Daphnia magna APZ42_013650 Inorganic diphosphatase [A0A162QQ82]

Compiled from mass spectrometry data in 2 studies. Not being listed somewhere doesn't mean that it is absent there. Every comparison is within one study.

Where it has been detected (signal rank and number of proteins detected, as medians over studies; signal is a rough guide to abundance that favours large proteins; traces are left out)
  whole organism; rank 120 of 2300 (1 study)
  gut; rank 220 of 5000 (1 study)
  whole body; rank 370 of 4400 (1 study)